DNAJC19 (Mitochondrial import inner membrane translocase subunit TIM14) in Bos taurus

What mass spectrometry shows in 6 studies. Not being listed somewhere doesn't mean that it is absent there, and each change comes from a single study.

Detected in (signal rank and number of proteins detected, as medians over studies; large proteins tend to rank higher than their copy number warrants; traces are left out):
  myoblasts: rank 970 of 4800 (1 study)
  sperm: rank 890 of 2500 (1 study)
  blastocyst: rank 1400 of 2300 (1 study)
  kidney: rank 2300 of 5200 (1 study)
  arcuate nucleus: rank 2500 of 4300 (1 study)

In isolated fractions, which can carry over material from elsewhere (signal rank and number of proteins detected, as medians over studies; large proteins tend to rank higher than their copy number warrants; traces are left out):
  heart, mitochondria: rank 350 of 3500 (1 study)